# Human plasma lipids 4 hours after a borage-oil versus a control-fat test meal

Healthy adults ate two versions of a test meal on different days. One was made with borage oil, a rich source of gamma-linolenic acid (GLA); the other used a control blend of corn, safflower, sunflower and olive oils. Plasma collected 4 hours after each meal is compared here.

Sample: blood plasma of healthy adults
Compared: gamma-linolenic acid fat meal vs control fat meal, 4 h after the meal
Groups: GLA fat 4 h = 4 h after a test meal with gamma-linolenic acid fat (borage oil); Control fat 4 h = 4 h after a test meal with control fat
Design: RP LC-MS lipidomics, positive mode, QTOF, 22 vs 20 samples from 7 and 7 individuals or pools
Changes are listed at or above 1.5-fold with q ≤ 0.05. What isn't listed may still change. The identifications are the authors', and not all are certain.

Of 244 compounds compared, 17 were higher and none lower in “GLA fat 4 h” than in “Control fat 4 h”.

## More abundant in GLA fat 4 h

| Molecule | Fold | Consistent replicates |
| --- | --- | --- |
| TG 54:9 | 44-fold | 22/22 |
| TG 54:8 | 36-fold | 22/22 |
| TG 48:6 | 16-fold | 22/22 |
| TG 58:4 | 13-fold | 22/22 |
| TG 60:5 | 9.6-fold | 22/22 |
| TG 60:6 | 9.2-fold | 22/22 |
| TG 60:4 | 7-fold | 22/22 |
| TG 58:5 | 5.9-fold | 22/22 |
| TG 48:5 | 5.7-fold | 22/22 |
| TG 52:6 | 5.5-fold | 22/22 |
| TG 54:7 | 5.5-fold | 22/22 |
| TG 62:4 | 4.8-fold | 22/22 |
| TG 56:10 | 4.7-fold | 22/22 |
| LPC 18:3 | 3.6-fold | 22/22 |
| TG 64:4 | 3.3-fold | 22/22 |
| TG 46:5 | 3.2-fold | 21/22 |
| TG 56:9 | 3-fold | 22/22 |

Polyunsaturated triacylglycerols such as TG 54:9, TG 54:8 and TG 48:6 are higher after the borage-oil meal, matching its high 18:3 content. LPC 18:3 is also higher, which fits 18:3 chains being incorporated into lysophosphatidylcholine. The chain could in principle be alpha- rather than gamma-linolenic acid, because isomers are not resolved. The 22 and 20 samples come from 7 people sampled on repeated test days.